Mus musculus Cd109 – CD109 antigen

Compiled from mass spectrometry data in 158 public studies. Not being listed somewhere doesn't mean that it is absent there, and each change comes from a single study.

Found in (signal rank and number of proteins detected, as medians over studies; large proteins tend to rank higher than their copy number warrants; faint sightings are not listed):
nucleus pulposus	rank 100 of 4300 (1 study)
LLC cells	rank 520 of 5500 (1 study)
hippocampal slice culture	rank 310 of 1800 (1 study)
spinal cord neural stem cells	rank 670 of 5400 (1 study)
paw skin	rank 770 of 6900 (2 studies, 740 to 790)
sperm	rank 630 of 4200 (3 studies, 570 to 750)
NCU10K cells	rank 580 of 3600 (1 study)
forepaw	rank 620 of 3500 (1 study)
skin fibroblasts	rank 900 of 5400 (1 study)
back skin	rank 770 of 3600 (1 study)
thoracic aorta	rank 1200 of 7900 (1 study)
superior mesenteric artery	rank 680 of 2400 (1 study)
bEnd.3 cells	rank 1000 of 5300 (2 studies, 850 to 1200)
cortico-hippocampal neurons	rank 940 of 3800 (1 study)
NIH-3T3 cells	rank 1100 of 4900 (7 studies, 520 to 2200)
saliva	rank 830 of 2700 (1 study)
ear dermis	rank 700 of 2000 (1 study)
blood plasma	rank 700 of 1700 (2 studies, 630 to 760)
embryonic fibroblasts	rank 1300 of 6400 (17 studies, middle half 1000 to 1600)
aorta	rank 1000 of 3600 (5 studies, 590 to 2700)
cerebrospinal fluid	rank 750 of 1900 (4 studies, 520 to 890)
spinal cord stem cell cultures	rank 1500 of 7700 (1 study)
lung fibroblasts	rank 1500 of 7100 (1 study)
blood serum	rank 570 of 950 (2 studies, 460 to 690)
skin	rank 960 of 2600 (4 studies, 590 to 2100)
testis	rank 1400 of 5200 (7 studies, 920 to 6700)
cortical astrocytes	rank 1200 of 3900 (2 studies, 670 to 1800)
fibroblasts	rank 1600 of 6400 (2 studies, 450 to 2800)
podocytes	rank 1700 of 7400 (1 study)
tenocytes	rank 1600 of 6200 (1 study)
back skin dermis	rank 910 of 1900 (1 study)
large intestine	rank 1800 of 7300 (1 study)
cornea	rank 760 of 1100 (1 study)
lymph node fibroblastic reticular cells	rank 1200 of 2800 (1 study)
tendon	rank 1500 of 3000 (2 studies, 1200 to 1800)
aortic arch	rank 1200 of 1700 (1 study)
aortic root	rank 1400 of 2400 (1 study)
blood myeloid cells	rank 2300 of 6000 (1 study)
gonadal adipose tissue	rank 2400 of 6400 (1 study)
Pfa1 embryonic fibroblasts	rank 1600 of 2800 (1 study)
sciatic nerve	rank 2500 of 6700 (4 studies, 2300 to 4100)
C2C12 cells	rank 2600 of 7200 (1 study)
MEF cells	rank 2200 of 5100 (1 study)
muscle stem cells	rank 2600 of 6900 (1 study)
stomach	rank 2800 of 7700 (3 studies, 1900 to 4500)
embryo head	rank 2800 of 7400 (1 study)
B16-F10 cells	rank 2800 of 7400 (1 study)
hepatoma cells	rank 3300 of 8600 (1 study)
CLU177 cells	rank 2300 of 4100 (1 study)
embryonic stem cells	rank 2800 of 6400 (3 studies, 1000 to 4300)
C2C12 myotubes	rank 2700 of 5300 (2 studies, 1300 to 4200)
primary myoblasts	rank 2400 of 4100 (1 study)
heart	rank 2900 of 5600 (2 studies, 2100 to 3700)
osteoclasts	rank 2300 of 3400 (1 study)
E0771 cells	rank 3000 of 6000 (1 study)
soleus muscle	rank 2900 of 5000 (2 studies, 2700 to 3000)
hippocampal neurons	rank 3600 of 7300 (2 studies, 1600 to 5600)
colon	rank 3800 of 8200 (4 studies, 2500 to 4600)
cortical cultures	rank 2800 of 4200 (1 study)
CD8+ T cells	rank 3800 of 7700 (2 studies, 3000 to 4500)
calvarial osteoblasts	rank 3300 of 4800 (1 study)
subcutaneous white adipose tissue	rank 3800 of 6100 (1 study)
kidney	rank 4200 of 7500 (2 studies, 3600 to 4900)
neuroblastoma tumor	rank 4400 of 8200 (2 studies, 3500 to 5400)
mIMCD3 cells	rank 3600 of 5500 (1 study)
subcutaneous adipose tissue	rank 3900 of 6200 (2 studies, 2400 to 5400)
visceral adipose tissue	rank 4800 of 8700 (1 study)
proximal colon	rank 3900 of 5900 (1 study)
skeletal muscle	rank 4500 of 7500 (2 studies, 3600 to 5300)
N9 microglia	rank 4200 of 6300 (1 study)
dorsal root ganglion	rank 5000 of 8800 (2 studies, 4600 to 5400)
NSC-34 cells	rank 4300 of 6300 (1 study)
hippocampus	rank 4500 of 6800 (5 studies, 3100 to 4800)
somites	rank 4800 of 7500 (1 study)
anterior presomitic mesoderm	rank 5100 of 7500 (1 study)
lung	rank 5800 of 9100 (3 studies, 5600 to 6000)
mammary xenograft tumor (Homo sapiens with Mus musculus)	rank 5700 of 8100 (1 study)

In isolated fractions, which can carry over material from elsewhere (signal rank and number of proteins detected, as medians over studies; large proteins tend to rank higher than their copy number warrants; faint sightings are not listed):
HCA1 hepatocellular carcinoma cells, extracellular vesicles	rank 47 of 560 (1 study)
9091 pancreatic cancer cells, culture medium	rank 110 of 2700 (1 study)
dermal microvascular endothelial cells, extracellular vesicles	rank 140 of 3300 (1 study)
embryonic fibroblasts, cell surface	rank 140 of 970 (2 studies, 100 to 170)
astrocytes, culture medium	rank 300 of 3400 (1 study)
tail tendon, soluble fraction	rank 320 of 2600 (1 study)
cancer-associated fibroblasts, culture medium	rank 380 of 3400 (1 study)
brain endothelial cells, culture medium	rank 300 of 2000 (1 study)
K7M2 cells, extracellular vesicles	rank 180 of 700 (1 study)
mesothelial cells, membranes	rank 540 of 6000 (1 study)
brain endothelial cells, extracellular vesicles	rank 530 of 4900 (1 study)
spinal cord, insoluble fraction	rank 480 of 3800 (1 study)
3T3-J2 fibroblasts, culture medium	rank 300 of 1100 (1 study)
embryonic fibroblasts, membranes	rank 670 of 3700 (1 study)
E0771 LM2 cells, plasma membrane	rank 760 of 3300 (1 study)
small intestinal epithelial cells, membranes	rank 1400 of 6400 (1 study)

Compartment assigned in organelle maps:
plasma membrane	E14TG2a cells

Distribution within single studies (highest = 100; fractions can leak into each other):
large intestine 100, gonadal adipose tissue 72, stomach 52, subcutaneous white adipose tissue 37, down to lung 24
paw skin 100, sciatic nerve 27, dorsal root ganglion 9, dorsal spinal cord 4
fractions of 4T1 cells: small extracellular vesicles 100, motile vesicles 71, 2800 g pellet 68, large extracellular vesicles 42, down to blebbisomes 4

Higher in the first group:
conditioned medium of lethally irradiated mouse 3T3-J2 fibroblast feeder cells; low-quality vs standard-quality feeder layer, medium at 6 h: 2.7x (n=3)
conditioned medium of lethally irradiated mouse 3T3-J2 fibroblast feeder cells; low-quality vs standard-quality feeder layer, medium at 16 h: 2.8x (n=3)
aorta of Ldlr-deficient mice; high-fat diet vs regular chow diet, 6 months: 1.9x (n=4)
whole aorta of Srf-floxed mice treated with tamoxifen; angiotensin II infusion vs no angiotensin II, in control mice: 1.6x (n=6)
conditioned serum-free medium of differentiated C2C12 myotubes; insulin (10 nM, 6 h) vs untreated: 1.9x (n=5)
cerebrospinal fluid of mice; A30P alpha-synuclein transgenic vs wild type, at 18 months of age: 2.9x (n=6)
mouse embryonic fibroblasts and early iPSC colonies during reprogramming with Yamanaka factors; CYLD-deficient vs wild-type, day 3 of reprogramming: 2.1x (n=3)
immortalized mouse embryonic fibroblasts; Clpp knockout plus Lonp1 knockdown vs control: 1.7x (n=3)
lung tissue of mice; bleomycin-induced fibrosis at day 28 vs healthy day 0: 2.1x (n=4)
NIH 3T3 mouse fibroblasts embedded in 3D collagen type I matrices; anoxia vs normoxia, both in soft collagen matrix: 1.6x (n=3)
primary myoblasts isolated from mouse gastrocnemius muscle and expanded in culture; ERK inhibitor (24 h) vs DMSO: 2x (n=3)
superior mesenteric artery of 14-week-old mice; smooth muscle-specific LRP1 knockout vs wild type: 2.2x (n=4)

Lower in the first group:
secreted proteins in concentrated culture supernatant of mouse 9091 pancreatic cancer cells; trametinib plus nintedanib (3 days) vs untreated: 2.5x (n=3)
secreted proteins in concentrated culture supernatant of mouse 9091 pancreatic cancer cells; trametinib plus nintedanib (7 days) vs untreated: 2.9x (n=3)
blood plasma of haptoglobin-knockout mice; 12 days after Trypanosoma brucei brucei infection vs before infection, in haptoglobin-knockout mice: 4.2x (n=3)
mouse embryonic stem cell-derived gastruloids; 48 h vs 0 h: quantified only in 0 h (n=3)
mouse embryonic stem cell-derived gastruloids; 72 h vs 0 h: quantified only in 0 h (n=3)
medium conditioned for 24 h by gonadal white adipose tissue adipocytes from high-fat-diet-fed mice; medium from Atg7 knockout adipocytes vs medium from wild type adipocytes, both on high-fat diet: 1.6x (n=4)
organotypic hippocampal slice cultures from C57BL/6 mouse pups; Sindbis-eGFP vector (72 h) vs PBS injection: 1.6x (n=6)
immortalized adult-derived mouse microglial (IMG) cells; LPS (24 h) vs untreated, in wild type cells: 2.2x (n=3)
intestinal epithelial cells isolated from the colon of mice; wild-type Citrobacter rodentium infection vs uninfected: 1.8x (n=2)
quiescent primary lung fibroblasts from mice, grown to confluence in culture; 450 mOsm/l medium vs 350 mOsm/l control, both at 37 °C: 1.3x (n=2)
mouse macrophages in culture; Neisseria OMVs (50 µg/mL, 24 h) vs PBS: 2.7x (n=3)
matrix vesicles isolated from extracellular matrix of MC3T3-E1 mouse osteoblast cultures; day 21 vs day 7 of osteogenic differentiation: 2.4x (n=3)
conditioned medium of cultured pancreatic cancer cells derived from KPCP mouse tumors; BB94 vs DMSO: 1.6x (n=3)
testis of 11-month-old male mice; human aromatase overexpression (AROM+) vs wild type: 4.8x (n=3)
testes of adult mice; Mov10l1 conditional knockout vs littermate control: 24x (n=5)
testis of six-week-old male C57 mice; NHWD870 (4 mg/kg, 3 weeks) vs untreated: 1.5x (n=3)

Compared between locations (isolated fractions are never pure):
soleus muscle of mice, dissected into parts; tendon vs central muscle: quantified only in tendon (n=4)
soleus muscle of mice, dissected into parts; tendon vs muscle-tendon junction: 7.6x higher (n=4)